Title: ZMO0383 (Uncharacterized protein), Zymomonas mobilis

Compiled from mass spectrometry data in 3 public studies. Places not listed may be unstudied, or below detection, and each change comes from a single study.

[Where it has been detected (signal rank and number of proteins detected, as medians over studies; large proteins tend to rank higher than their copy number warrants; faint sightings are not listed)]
cultured cells — no. 820 of 1700 (1 study)

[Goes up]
sucrose-adapted growth vs glucose growth, in cell pellets of Zymomonas mobilis ZM4 expressing Caulobacter crescentus glycosyl hydrolase GH3: 12× (n=3)
sucrose-adapted growth vs glucose growth, in extracellular fraction (culture supernatant) of Zymomonas mobilis ZM4 expressing Caulobacter crescentus glycosyl hydrolase GH3: 14× (n=3)
50% hydrolysate vs minimal medium, in Zymomonas mobilis ZM4 cultures grown anaerobically: 6.1× (n=3)

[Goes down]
cellobiose-adapted growth vs glucose growth, in cell pellets of Zymomonas mobilis ZM4 expressing Caulobacter crescentus glycosyl hydrolase GH3: 1.6× (n=3)
cellobiose-adapted growth vs glucose growth, in extracellular fraction (culture supernatant) of Zymomonas mobilis ZM4 expressing Caulobacter crescentus glycosyl hydrolase GH3: 2.5× (n=3)
15 mM NH4Cl added for 120 min vs N2-fixing control without ammonium, in anaerobic minimal-medium cultures of Zymomonas mobilis ZM4 grown on glucose: 1.6× (n=2)
6 h vs first sample during ammonium-limited shift to N2 fixation, in anaerobic minimal-medium cultures of Zymomonas mobilis ZM4 grown on glucose: 2.8× (n=3)
25% hydrolysate vs minimal medium, in Zymomonas mobilis ZM4 cultures grown anaerobically: 4.4× (n=3)
100% hydrolysate vs minimal medium, in Zymomonas mobilis ZM4 cultures grown anaerobically: 2× (n=3)